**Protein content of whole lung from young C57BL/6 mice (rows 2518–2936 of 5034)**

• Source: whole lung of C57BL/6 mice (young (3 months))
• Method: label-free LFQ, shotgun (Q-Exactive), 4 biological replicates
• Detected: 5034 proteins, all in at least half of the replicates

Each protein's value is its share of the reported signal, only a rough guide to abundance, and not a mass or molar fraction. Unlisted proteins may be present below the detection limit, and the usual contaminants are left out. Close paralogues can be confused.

rank,gene_name,protein,abundance (ppm),detected_in
2518,Cilp2,Cartilage intermediate layer protein 2,17,3/4
2519,Kif2a,Kinesin-like protein KIF2A,17,4/4
2520,Polr2l,"DNA-directed RNA polymerases I, II, and III subunit RPABC5",17,4/4
2521,Loxl3,Lysyl oxidase homolog 3,17,4/4
2522,Zbtb20,Zinc finger and BTB domain-containing protein 20,17,4/4
2523,Smpd4,Sphingomyelin phosphodiesterase 4,17,4/4
2524,Bacc1,BPTF-associated chromatin complex component 1,17,4/4
2525,Pfdn2,Prefoldin subunit 2,17,4/4
2526,Washc2,WASH complex subunit 2,17,4/4
2527,Fubp3,K Homology domain-containing protein,17,4/4
2528,Phpt1,14 kDa phosphohistidine phosphatase,17,4/4
2529,Ano10,Anoctamin-10,17,4/4
2530,Tmed2,Transmembrane emp24 domain-containing protein 2,17,4/4
2531,Golga2,Golgin subfamily A member 2,17,4/4
2532,Sec11a,Signal peptidase complex catalytic subunit SEC11A,17,4/4
2533,Gcdh,"Glutaryl-CoA dehydrogenase, mitochondrial",17,4/4
2534,Itpr2,"Inositol 1,4,5-trisphosphate-gated calcium channel ITPR2",17,4/4
2535,Tgtp1/Tgtp2,T-cell-specific guanine nucleotide triphosphate-binding protein 1,17,4/4
2536,Mars1,"Methionine--tRNA ligase, cytoplasmic",17,4/4
2537,Micu2,"Calcium uptake protein 2, mitochondrial",17,4/4
2538,Ddx50,ATP-dependent RNA helicase DDX50,17,4/4
2539,Cstf1,Cleavage stimulation factor subunit 1,17,4/4
2540,Sgta,Small glutamine-rich tetratricopeptide repeat-containing protein alpha,17,4/4
2541,Epn1,Epsin-1,17,4/4
2542,Cdc73,Parafibromin,17,4/4
2543,Mideas,Mitotic deacetylase associated SANT domain protein,17,4/4
2544,Cul1,Cullin-1,17,4/4
2545,Grpel1,"GrpE protein homolog 1, mitochondrial",17,4/4
2546,Abhd11,sn-1-specific diacylglycerol lipase ABHD11,17,4/4
2547,Ppp5c,Serine/threonine-protein phosphatase 5,17,4/4
2548,Ltbp2,Latent-transforming growth factor beta-binding protein 2,17,4/4
2549,Arfgap3,ADP-ribosylation factor GTPase-activating protein 3,17,4/4
2550,QNG1,Queuosine 5'-phosphate N-glycosylase/hydrolase,17,4/4
2551,Rsph4a,Radial spoke head protein 4 homolog A,17,4/4
2552,Lgmn,Legumain,17,4/4
2553,Yap1,Transcriptional coactivator YAP1,17,4/4
2554,Adamtsl1,ADAMTS-like protein 1,17,4/4
2555,Pitpnb,Phosphatidylinositol transfer protein beta isoform,17,4/4
2556,Zc3hav1,Zinc finger CCCH-type antiviral protein 1,17,4/4
2557,Nploc4,Nuclear protein localization protein 4 homolog,17,4/4
2558,Tbl2,Transducin beta-like protein 2,17,4/4
2559,Tppp,Tubulin polymerization-promoting protein,17,4/4
2560,Raph1,Ras association (RalGDS/AF-6) and pleckstrin homology domains 1,17,4/4
2561,Ephx2,Bifunctional epoxide hydrolase 2,17,4/4
2562,Peak1,Inactive tyrosine-protein kinase PEAK1,17,4/4
2563,Zmynd8,"Zinc finger, MYND-type containing 8",17,4/4
2564,Clybl,"Citramalyl-CoA lyase, mitochondrial",17,4/4
2565,Paxbp1,PAX3- and PAX7-binding protein 1,17,4/4
2566,Rragc/Rragd,Ras-related GTP-binding protein C,17,4/4
2567,Arid1a,AT-rich interactive domain-containing protein 1A,17,4/4
2568,Pfdn6,Prefoldin subunit 6,17,4/4
2569,Sh3bp4,SH3 domain-binding protein 4,17,4/4
2570,Epb41l3,Band 4.1-like protein 3,16,4/4
2571,Thumpd1,THUMP domain-containing protein 1,16,4/4
2572,Sec62,Translocation protein SEC62,16,4/4
2573,Col6a4,Collagen alpha-4(VI) chain,16,4/4
2574,Dnajc13,DnaJ heat shock protein family (Hsp40) member C13,16,4/4
2575,Cmtr1,Cap-specific mRNA (nucleoside-2'-O-)-methyltransferase 1,16,4/4
2576,Ndufb11,"NADH dehydrogenase [ubiquinone] 1 beta subcomplex subunit 11, mitochondrial",16,4/4
2577,Cebpb,CCAAT/enhancer-binding protein beta,16,4/4
2578,Acbd3,Golgi resident protein GCP60,16,4/4
2579,Map7,Ensconsin,16,4/4
2580,Cpsf3,Cleavage and polyadenylation specificity factor subunit 3,16,4/4
2581,Stat5b/Stat5a,Signal transducer and activator of transcription 5B,16,4/4
2582,Nck1,SH2/SH3 adapter protein Nck1,16,4/4
2583,Gm2a,Ganglioside GM2 activator,16,4/4
2584,Myo5a,Unconventional myosin-Va,16,4/4
2585,Iqsec1,IQ motif and SEC7 domain-containing protein 1,16,4/4
2586,Osbp,Oxysterol-binding protein 1,16,4/4
2587,Rp1,Oxygen-regulated protein 1,16,4/4
2588,Enoph1,Enolase-phosphatase E1,16,4/4
2589,Tbc1d10a,TBC1 domain family member 10A,16,4/4
2590,Gltp,Glycolipid transfer protein,16,4/4
2591,Dzip1l,Cilium assembly protein DZIP1L,16,4/4
2592,Pcm1,Pericentriolar material 1 protein,16,4/4
2593,Cd177,CD177 antigen,16,4/4
2594,Hras,GTPase HRas,16,4/4
2595,Arpin,Arpin,16,4/4
2596,Ncoa5,Nuclear receptor coactivator 5,16,4/4
2597,Rhoc,Rho-related GTP-binding protein RhoC,16,4/4
2598,Ctsc,Dipeptidyl peptidase 1,16,4/4
2599,Sncg,Gamma-synuclein,16,4/4
2600,Csrp2,Cysteine and glycine-rich protein 2,16,4/4
2601,Snf8,Vacuolar-sorting protein SNF8,16,4/4
2602,Man2a1,Alpha-mannosidase 2,16,4/4
2603,Ndufa7,NADH dehydrogenase [ubiquinone] 1 alpha subcomplex subunit 7,16,4/4
2604,Ncstn,Nicastrin,16,4/4
2605,Cyth3,Cytohesin-3,16,4/4
2606,Ubap2l,Ubiquitin-associated protein 2-like,16,4/4
2607,Tmx1,Thioredoxin-related transmembrane protein 1,16,4/4
2608,Kyat3,Kynurenine--oxoglutarate transaminase 3,16,4/4
2609,Ecpas,Proteasome adapter and scaffold protein ECM29,16,4/4
2610,Cyb5r1,NADH-cytochrome b5 reductase 1,16,4/4
2611,Podn,Podocan,16,4/4
2612,Plcb1,"1-phosphatidylinositol 4,5-bisphosphate phosphodiesterase beta-1",16,4/4
2613,Aldh1b1,"Aldehyde dehydrogenase X, mitochondrial",16,4/4
2614,Stx3,Syntaxin-3,16,4/4
2615,Acad8,"Isobutyryl-CoA dehydrogenase, mitochondrial",16,4/4
2616,Pycard,Apoptosis-associated speck-like protein containing a CARD,16,4/4
2617,Mif,Macrophage migration inhibitory factor,16,4/4
2618,Gja1,Gap junction alpha-1 protein,16,4/4
2619,Rps6ka3,Ribosomal protein S6 kinase alpha-3,16,4/4
2620,Mpst,3-mercaptopyruvate sulfurtransferase,16,4/4
2621,Phldb1,Pleckstrin homology-like domain family B member 1,16,4/4
2622,Pdk3,"[Pyruvate dehydrogenase (acetyl-transferring)] kinase isozyme 3, mitochondrial",15,4/4
2623,Lancl1,Glutathione S-transferase LANCL1,15,4/4
2624,Anp32b,Acidic leucine-rich nuclear phosphoprotein 32 family member B,15,4/4
2625,Aak1,AP2-associated protein kinase 1,15,4/4
2626,Echdc3,"Enoyl-CoA hydratase domain-containing protein 3, mitochondrial",15,4/4
2627,Drg1,Developmentally-regulated GTP-binding protein 1,15,4/4
2628,Pls1,Plastin-1,15,4/4
2629,Ptgr3,Prostaglandin reductase-3,15,4/4
2630,Dpm1,Dolichol-phosphate mannosyltransferase subunit 1,15,4/4
2631,Nrdc,Nardilysin,15,4/4
2632,Ctss,Cathepsin S,15,4/4
2633,Actr10,Actin-related protein 10,15,4/4
2634,Nat10,RNA cytidine acetyltransferase,15,4/4
2635,Lemd3,Inner nuclear membrane protein Man1,15,4/4
2636,Brk1,Protein BRICK1,15,4/4
2637,Poldip3,Polymerase delta-interacting protein 3,15,4/4
2638,Cep120,Centrosomal protein of 120 kDa,15,4/4
2639,Nisch,Nischarin,15,4/4
2640,Polr2h,"DNA-directed RNA polymerases I, II, and III subunit RPABC3",15,4/4
2641,Mtx1,Metaxin-1,15,4/4
2642,Q8C3W1,Uncharacterized protein C1orf198 homolog,15,4/4
2643,Trappc8,TPPC8 first Ig-like domain-containing protein,15,4/4
2644,Mogs,Mannosyl-oligosaccharide glucosidase,15,4/4
2645,Bcap29,B-cell receptor-associated protein 29,15,4/4
2646,Mob1a/Mob1b,MOB kinase activator 1A,15,4/4
2647,Coro7,Coronin-7,15,4/4
2648,Hrg,Histidine-rich glycoprotein,15,4/4
2649,Sart3,"Spliceosome associated factor 3, U4/U6 recycling protein",15,4/4
2650,Adpgk,ADP-dependent glucokinase,15,4/4
2651,Sgcb,Beta-sarcoglycan,15,4/4
2652,Ptprj,Receptor-type tyrosine-protein phosphatase eta,15,4/4
2653,Ryr2,Ryanodine receptor 2,15,4/4
2654,Armc10,Armadillo repeat-containing protein 10,15,4/4
2655,Cfb,Complement factor B,15,4/4
2656,Ndufaf2,NADH dehydrogenase [ubiquinone] 1 alpha subcomplex assembly factor 2,15,4/4
2657,Cnrip1,CB1 cannabinoid receptor-interacting protein 1,15,4/4
2658,Colgalt1,Procollagen galactosyltransferase 1,15,4/4
2659,Parp4,Protein mono-ADP-ribosyltransferase PARP4,15,4/4
2660,Inpp1,Inositol polyphosphate 1-phosphatase,15,4/4
2661,Ltbp4,Latent-transforming growth factor beta-binding protein 4,15,4/4
2662,Snx27,Sorting nexin-27,15,4/4
2663,Mad1l1,Mitotic spindle assembly checkpoint protein MAD1,15,4/4
2664,Smndc1,Survival of motor neuron-related-splicing factor 30,15,4/4
2665,Nme1,Nucleoside diphosphate kinase A,15,4/4
2666,Myh4,Myosin-4,15,4/4
2667,Ttll12,Tubulin--tyrosine ligase-like protein 12,15,4/4
2668,Sema3f,Semaphorin-3F,15,4/4
2669,Mapre3,Microtubule-associated protein RP/EB family member 3,15,4/4
2670,Ptpn12,Tyrosine-protein phosphatase non-receptor type 12,15,4/4
2671,Cfap20,Cilia- and flagella-associated protein 20,15,4/4
2672,Fyco1,FYVE and coiled-coil domain-containing protein 1,15,4/4
2673,Tasor,Protein TASOR,15,4/4
2674,C1qtnf7,Complement C1q tumor necrosis factor-related protein 7,15,4/4
2675,Kmt2a,Histone-lysine N-methyltransferase 2A,15,4/4
2676,Cd44,CD44 antigen,15,4/4
2677,Cpsf7,Cleavage and polyadenylation specificity factor subunit 7,15,4/4
2678,H2-Q8,"H-2 class I histocompatibility antigen, Q8 alpha chain",15,4/4
2679,Atp2b3,Calcium-transporting ATPase,15,4/4
2680,Vps25,Vacuolar protein-sorting-associated protein 25,14,4/4
2681,Plat,Tissue-type plasminogen activator,14,4/4
2682,Matn4,Matrilin-4,14,4/4
2683,Hsd17b8,(3R)-3-hydroxyacyl-CoA dehydrogenase,14,4/4
2684,Dmtn,Dematin,14,4/4
2685,Atp13a1,Endoplasmic reticulum transmembrane helix translocase,14,4/4
2686,Gpm6a,Neuronal membrane glycoprotein M6-a,14,4/4
2687,Lipe,Hormone-sensitive lipase,14,4/4
2688,Rab27a,Ras-related protein Rab-27A,14,3/4
2689,Xrn2,5'-3' exoribonuclease 2,14,4/4
2690,Inpp5b,"Type II inositol 1,4,5-trisphosphate 5-phosphatase",14,4/4
2691,Mrc1,Macrophage mannose receptor 1,14,4/4
2692,Pacs1,Phosphofurin acidic cluster sorting protein 1,14,4/4
2693,Odad1,Outer dynein arm-docking complex subunit 1,14,4/4
2694,Atp6v0a1,V-type proton ATPase 116 kDa subunit a 1,14,4/4
2695,Mri1,Methylthioribose-1-phosphate isomerase,14,4/4
2696,Trappc11,Trafficking protein particle complex subunit 11,14,4/4
2697,Rap1gds1,Rap1 GTPase-GDP dissociation stimulator 1,14,4/4
2698,Apoo,MICOS complex subunit Mic26,14,4/4
2699,Camsap3,Calmodulin-regulated spectrin-associated protein 3,14,4/4
2700,Txn2,"Thioredoxin, mitochondrial",14,3/4
2701,Rhob,Rho-related GTP-binding protein RhoB,14,4/4
2702,Spag6,Sperm-associated antigen 6,14,4/4
2703,Pym1,Partner of Y14 and mago,14,4/4
2704,Hnrnph2,Heterogeneous nuclear ribonucleoprotein H2,14,4/4
2705,Arhgef6,Rho guanine nucleotide exchange factor 6,14,4/4
2706,Chmp3,Charged multivesicular body protein 3,14,4/4
2707,Pip4k2c,Phosphatidylinositol 5-phosphate 4-kinase type-2 gamma,14,4/4
2708,Ndufb1,NADH dehydrogenase [ubiquinone] 1 beta subcomplex subunit 1,14,4/4
2709,Vwa8,von Willebrand factor A domain-containing protein 8,14,4/4
2710,Fam98b,Protein FAM98B,14,4/4
2711,Oga,Protein O-GlcNAcase,14,4/4
2712,Atg3,Ubiquitin-like-conjugating enzyme ATG3,14,4/4
2713,Rab12,Ras-related protein Rab-12,14,4/4
2714,Ndufa11,NADH dehydrogenase [ubiquinone] 1 alpha subcomplex subunit 11,14,4/4
2715,Gmfg,Glia maturation factor gamma,14,4/4
2716,Cdh11,Cadherin-11,14,4/4
2717,Pmpca,Mitochondrial-processing peptidase subunit alpha,14,4/4
2718,Nop10,H/ACA ribonucleoprotein complex subunit 3,14,4/4
2719,Cfap57,Cilia- and flagella-associated protein 57,14,4/4
2720,Abcg2,Broad substrate specificity ATP-binding cassette transporter ABCG2,14,4/4
2721,Atg7,Ubiquitin-like modifier-activating enzyme ATG7,14,4/4
2722,Brd3,Bromodomain-containing protein 3,14,4/4
2723,Mical1,[F-actin]-monooxygenase MICAL1,14,4/4
2724,Ptpn23,Tyrosine-protein phosphatase non-receptor type 23,14,4/4
2725,Ptp4a1,Protein tyrosine phosphatase type IVA 1,14,4/4
2726,Serpina6,Corticosteroid-binding globulin,14,4/4
2727,Nit1,Deaminated glutathione amidase,14,4/4
2728,Sbf1,Myotubularin-related protein 5,14,4/4
2729,Terf2ip,Telomeric repeat-binding factor 2-interacting protein 1,14,4/4
2730,Gtf3c1,General transcription factor 3C polypeptide 1,14,4/4
2731,Ccdc93,Coiled-coil domain-containing protein 93,14,4/4
2732,Adam17,Disintegrin and metalloproteinase domain-containing protein 17,14,4/4
2733,Ints8,Integrator complex subunit 8,14,4/4
2734,Fnbp1,Formin-binding protein 1,14,4/4
2735,Tbcb,Tubulin-folding cofactor B,14,4/4
2736,Slit3,Slit homolog 3 protein,14,4/4
2737,Rtn1,Reticulon-1,14,4/4
2738,Dennd3,DENN domain-containing protein 3,14,4/4
2739,Ncbp1,Nuclear cap-binding protein subunit 1,14,4/4
2740,Vta1,Vacuolar protein sorting-associated protein VTA1 homolog,14,4/4
2741,Brd2,Bromodomain-containing protein 2,14,4/4
2742,Fnta,Protein farnesyltransferase/geranylgeranyltransferase type-1 subunit alpha,14,4/4
2743,Rasgrp2,RAS guanyl-releasing protein 2,14,4/4
2744,Reck,Reversion-inducing cysteine-rich protein with Kazal motifs,14,4/4
2745,Trappc6b,Trafficking protein particle complex subunit 6B,14,4/4
2746,Gtpbp1,GTP-binding protein 1,14,4/4
2747,Hk2,Hexokinase-2,14,4/4
2748,Exoc8,Exocyst complex component 8,14,4/4
2749,Snap29,Synaptosomal-associated protein 29,14,4/4
2750,Rprd2,Regulation of nuclear pre-mRNA domain-containing protein 2,14,4/4
2751,Sptbn2,Spectrin beta chain,14,4/4
2752,Map1lc3b,Microtubule-associated protein 1 light chain 3 beta,13,4/4
2753,Clic6,Chloride intracellular channel protein 6,13,4/4
2754,Lsm8,U6 snRNA-associated Sm-like protein LSm8,13,4/4
2755,Fam114a2,Protein FAM114A2,13,4/4
2756,Uba5,Ubiquitin-like modifier-activating enzyme 5,13,4/4
2757,Ints3,Integrator complex subunit 3,13,4/4
2758,Nae1,NEDD8-activating enzyme E1 regulatory subunit,13,4/4
2759,Nck2,Cytoplasmic protein NCK2,13,4/4
2760,Plcg1,"1-phosphatidylinositol 4,5-bisphosphate phosphodiesterase gamma-1",13,4/4
2761,Stxbp5,Syntaxin-binding protein 5,13,4/4
2762,Echdc1,Ethylmalonyl-CoA decarboxylase,13,4/4
2763,Me2,"NAD-dependent malic enzyme, mitochondrial",13,4/4
2764,Purb,Transcriptional regulator protein Pur-beta,13,4/4
2765,Cmbl,Carboxymethylenebutenolidase homolog,13,4/4
2766,Hook3,Protein Hook homolog 3,13,4/4
2767,Gfus,GDP-L-fucose synthase,13,4/4
2768,Pld1,Phospholipase D1,13,4/4
2769,Ecscr,Endothelial cell-specific chemotaxis regulator,13,4/4
2770,Ube2m,NEDD8-conjugating enzyme Ubc12,13,4/4
2771,Ftsj3,pre-rRNA 2'-O-ribose RNA methyltransferase FTSJ3,13,4/4
2772,Msi2,RNA-binding protein Musashi homolog 2,13,4/4
2773,Olfml3,Olfactomedin-like protein 3,13,4/4
2774,Ttc7b,Tetratricopeptide repeat protein 7B,13,4/4
2775,Jph2,Junctophilin-2,13,4/4
2776,Pi15,Peptidase inhibitor 15,13,4/4
2777,Pkp4,Plakophilin-4,13,4/4
2778,Asap1,"Arf-GAP with SH3 domain, ANK repeat and PH domain-containing protein 1",13,4/4
2779,Nop2,28S rRNA (cytosine-C(5))-methyltransferase,13,4/4
2780,Nhlrc2,NHL repeat-containing protein 2,13,4/4
2781,Fn3krp,Ketosamine-3-kinase,13,4/4
2782,Tm9sf2,Transmembrane 9 superfamily member 2,13,4/4
2783,Snx4,Sorting nexin-4,13,4/4
2784,Ints1,Integrator complex subunit 1,13,4/4
2785,Exoc5,Exocyst complex component 5,13,4/4
2786,Trim3,Tripartite motif-containing protein 3,13,4/4
2787,Cfdp1,Craniofacial development protein 1,13,4/4
2788,Rassf8,Ras association domain-containing protein 8,13,4/4
2789,Arl1,ADP-ribosylation factor-like protein 1,13,4/4
2790,Atxn10,Ataxin-10,13,4/4
2791,Rhot1,Mitochondrial Rho GTPase 1,13,4/4
2792,Nup188,Nucleoporin NUP188,13,4/4
2793,Prkacb,cAMP-dependent protein kinase catalytic subunit beta,13,4/4
2794,Ankrd13a,Ankyrin repeat domain-containing protein 13A,13,4/4
2795,Septin6,Septin-6,13,4/4
2796,Dnah5,Dynein axonemal heavy chain 5,13,4/4
2797,Clpp,"ATP-dependent Clp protease proteolytic subunit, mitochondrial",13,4/4
2798,Sult1a1,Sulfotransferase 1A1,13,4/4
2799,Ppig,Peptidyl-prolyl cis-trans isomerase G,13,4/4
2800,Wdr37,WD repeat-containing protein 37,13,4/4
2801,Nup50,Nuclear pore complex protein Nup50,13,4/4
2802,Timm50,Mitochondrial import inner membrane translocase subunit TIM50,13,4/4
2803,Zcchc8,Zinc finger CCHC domain-containing protein 8,13,4/4
2804,Golgb1,Golgb1 protein,13,4/4
2805,Bmp2k,BMP-2-inducible protein kinase,13,4/4
2806,Kdm1a,Lysine-specific histone demethylase 1A,13,4/4
2807,Fhl2,Four and a half LIM domains protein 2,13,3/4
2808,Arhgap42,Rho GTPase-activating protein 42,13,4/4
2809,Igtp,Immunity-related GTPase family M protein 3,13,4/4
2810,Atxn2l,Ataxin-2-like protein,13,4/4
2811,Dab2ip,Disabled homolog 2-interacting protein,13,4/4
2812,Adgrf5,Adhesion G protein-coupled receptor F5,13,4/4
2813,Nckap5,NCK-associated protein 5,13,4/4
2814,Reps2,RalBP1-associated Eps domain-containing protein 2,13,4/4
2815,Ppif,"Peptidyl-prolyl cis-trans isomerase F, mitochondrial",13,4/4
2816,Surf4,Surfeit locus protein 4,13,4/4
2817,Selenof,Selenoprotein F,13,4/4
2818,Nfatc1,"Nuclear factor of activated T-cells, cytoplasmic 1",13,4/4
2819,Mlycd,"Malonyl-CoA decarboxylase, mitochondrial",13,4/4
2820,Brcc3,Lys-63-specific deubiquitinase BRCC36,13,4/4
2821,Vbp1,Prefoldin subunit 3,13,4/4
2822,Cux1,Homeobox protein cut-like 1,13,4/4
2823,Smyd1,Histone-lysine N-methyltransferase Smyd1,13,4/4
2824,Ythdc1,YTH domain-containing protein 1,13,4/4
2825,Fahd2a,"Oxaloacetate tautomerase Fahd2a, mitochondrial",12,4/4
2826,Ranbp3,Ran-binding protein 3,12,4/4
2827,Strn,Striatin,12,4/4
2828,Dhx8,ATP-dependent RNA helicase DHX8,12,4/4
2829,Bud31,Protein BUD31 homolog,12,4/4
2830,Colq,Acetylcholinesterase collagenic tail peptide,12,4/4
2831,Foxp1,Forkhead box protein P1,12,4/4
2832,Lgals8,Galectin-8,12,4/4
2833,Hnrnph3,Heterogeneous nuclear ribonucleoprotein H3,12,4/4
2834,Wdr44,WD repeat-containing protein 44,12,4/4
2835,Timm8a1,Mitochondrial import inner membrane translocase subunit Tim8 A,12,4/4
2836,Cracdl,Capping protein inhibiting regulator of actin like,12,4/4
2837,Tf,Serotransferrin,12,3/4
2838,Dsg2,Desmoglein-2,12,4/4
2839,Prkg1,cGMP-dependent protein kinase 1,12,4/4
2840,Fras1,Extracellular matrix organizing protein FRAS1,12,4/4
2841,Pik3c2a,Phosphatidylinositol 4-phosphate 3-kinase C2 domain-containing subunit alpha,12,4/4
2842,Nifk,MKI67 FHA domain-interacting nucleolar phosphoprotein,12,4/4
2843,Hspb8,Heat shock protein beta-8,12,4/4
2844,Trnt1,"CCA tRNA nucleotidyltransferase 1, mitochondrial",12,4/4
2845,Atp6v1f,V-type proton ATPase subunit F,12,4/4
2846,Srp14,Signal recognition particle 14 kDa protein,12,4/4
2847,Znf800,Zinc finger protein 800,12,4/4
2848,Ugdh,UDP-glucose 6-dehydrogenase,12,4/4
2849,Nf1,Neurofibromin,12,3/4
2850,Pcolce,Procollagen C-endopeptidase enhancer 1,12,4/4
2851,Meaf6,Chromatin modification-related protein MEAF6,12,4/4
2852,Bcl2l13,Bcl-2-like protein 13,12,4/4
2853,Thoc5,THO complex subunit 5 homolog,12,4/4
2854,Fgd5,"FYVE, RhoGEF and PH domain-containing protein 5",12,4/4
2855,Septin5,Septin-5,12,4/4
2856,Vcan,Versican core protein,12,4/4
2857,Gtf3c3,"General transcription factor IIIC, polypeptide 3",12,4/4
2858,Sumo1,Small ubiquitin-related modifier 1,12,4/4
2859,Dip2b,Disco-interacting protein 2 homolog B,12,4/4
2860,Itgb5,Integrin beta-5,12,4/4
2861,Capn5,Calpain-5,12,4/4
2862,Actn3,Alpha-actinin-3,12,3/4
2863,Rtkn2,Rhotekin-2,12,4/4
2864,Scrn1,Secernin-1,12,4/4
2865,Vnn1,Pantetheinase,12,4/4
2866,Frmd8,FERM domain-containing protein 8,12,4/4
2867,Huwe1,E3 ubiquitin-protein ligase HUWE1,12,4/4
2868,Slc35a4,,12,4/4
2869,Tsc22d1,TSC22 domain family protein 1,12,3/4
2870,Prkci,Protein kinase C iota type,12,4/4
2871,Senp7,Sentrin-specific protease 7,12,4/4
2872,Aprt,Adenine phosphoribosyltransferase,12,4/4
2873,Taok1,Serine/threonine-protein kinase TAO1,12,4/4
2874,Znf22,Zinc finger protein 22,12,4/4
2875,Git1,ARF GTPase-activating protein GIT1,12,4/4
2876,Map2k4,Dual specificity mitogen-activated protein kinase kinase 4,12,4/4
2877,Cbr4,3-oxoacyl-[acyl-carrier-protein] reductase,12,4/4
2878,Ubxn6,UBX domain-containing protein 6,12,4/4
2879,Vps35l,VPS35 endosomal protein-sorting factor-like,12,4/4
2880,Dynlt3,Dynein light chain Tctex-type 3,12,4/4
2881,Thoc7,THO complex subunit 7 homolog,12,4/4
2882,Ccdc138,Coiled-coil domain-containing protein 138,12,4/4
2883,Snrpg,Small nuclear ribonucleoprotein G,12,4/4
2884,Myo10,Unconventional myosin-X,12,4/4
2885,Dmap1,DNA methyltransferase 1-associated protein 1,12,4/4
2886,Lyrm4,LYR motif-containing protein 4,12,4/4
2887,Naga,Alpha-N-acetylgalactosaminidase,12,4/4
2888,Wdr12,Ribosome biogenesis protein WDR12,12,4/4
2889,Gmppb,Mannose-1-phosphate guanylyltransferase catalytic subunit beta,12,4/4
2890,Rraga/Rragb,Ras-related GTP-binding protein A,12,4/4
2891,Wdr36,WD repeat domain 36,11,4/4
2892,Cdkn2aip,CDKN2A-interacting protein,11,4/4
2893,Rnf213,E3 ubiquitin-protein ligase RNF213,11,4/4
2894,Synj1,Synaptojanin-1,11,4/4
2895,Ablim2,Actin-binding LIM protein 2,11,4/4
2896,Exosc8,Exosome complex component RRP43,11,4/4
2897,Czib,CXXC motif containing zinc binding protein,11,4/4
2898,Emc2,ER membrane protein complex subunit 2,11,4/4
2899,Sftpd,Pulmonary surfactant-associated protein D,11,4/4
2900,Stt3a,Dolichyl-diphosphooligosaccharide--protein glycosyltransferase subunit STT3A,11,4/4
2901,Rbm15,RNA-binding protein 15,11,4/4
2902,Sash1,SAM and SH3 domain-containing protein 1,11,4/4
2903,Wbp2,WW domain-binding protein 2,11,4/4
2904,Rbm7,RNA-binding protein 7,11,4/4
2905,Arap1,"Arf-GAP with Rho-GAP domain, ANK repeat and PH domain-containing protein 1",11,4/4
2906,H1f10,"H1 histone family, member X",11,4/4
2907,Slc30a1,Proton-coupled zinc antiporter SLC30A1,11,3/4
2908,Iws1,Protein IWS1 homolog,11,4/4
2909,Sipa1l3,Signal-induced proliferation-associated 1-like protein 3,11,4/4
2910,Dglucy,"D-glutamate cyclase, mitochondrial",11,4/4
2911,Spcs1,Signal peptidase complex subunit 1,11,4/4
2912,Sdf2l1,Stromal cell-derived factor 2-like protein 1,11,4/4
2913,Stat6,Signal transducer and transcription activator 6,11,4/4
2914,Iqgap2,Ras GTPase-activating-like protein IQGAP2,11,4/4
2915,Scrn3,Secernin-3,11,4/4
2916,Plp2,Proteolipid protein 2,11,4/4
2917,Fas,Tumor necrosis factor receptor superfamily member 6,11,4/4
2918,Scpep1,Retinoid-inducible serine carboxypeptidase,11,4/4
2919,Sec14l2,SEC14-like protein 2,11,4/4
2920,Dnajc10,DnaJ homolog subfamily C member 10,11,4/4
2921,Pdpk1,3-phosphoinositide-dependent protein kinase 1,11,4/4
2922,Smap1,Stromal membrane-associated protein 1,11,4/4
2923,Abca3,Phospholipid-transporting ATPase ABCA3,11,4/4
2924,Txlna,Alpha-taxilin,11,4/4
2925,Adprh,ADP-ribosylhydrolase ARH1,11,4/4
2926,Osbpl5,Oxysterol-binding protein-related protein 5,11,4/4
2927,Exoc3,Exocyst complex component 3,11,4/4
2928,Tfip11,Tuftelin-interacting protein 11,11,4/4
2929,C1qtnf2,Complement C1q tumor necrosis factor-related protein 2,11,4/4
2930,Ctps2,CTP synthase 2,11,4/4
2931,Atp11c,Phospholipid-transporting ATPase 11C,11,4/4
2932,Syk,Tyrosine-protein kinase SYK,11,4/4
2933,Tsg101,Tumor susceptibility gene 101 protein,11,4/4
2934,Cpq,Carboxypeptidase Q,11,4/4
2935,Dnah9,"Dynein, axonemal, heavy chain 9",11,4/4
2936,Hsdl1,Inactive hydroxysteroid dehydrogenase-like protein 1,11,4/4